== PA3026 FAD-binding PCMH-type domain-containing protein, Pseudomonas aeruginosa ==

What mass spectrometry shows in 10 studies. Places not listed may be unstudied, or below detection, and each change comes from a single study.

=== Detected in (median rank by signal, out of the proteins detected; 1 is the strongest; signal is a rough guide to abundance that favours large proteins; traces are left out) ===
- cultured cells (Pseudomonas aeruginosa with Pseudomonas phage WCHPA-P1)  rank 1600 of 3400 (1 study)
- cultured cells  rank 1800 of 3300 (7 studies, 1300 to 2000)
- cultured cells (Pseudomonas aeruginosa with Pseudomonas phage phiKZ)  rank 1900 of 3000 (2 studies, 1700 to 2100)

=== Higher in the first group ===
- oxaborole-resistant mutant 11 vs wild type [Pseudomonas aeruginosa cultured in LB medium to early stationary phase]: 1.8-fold (n=4)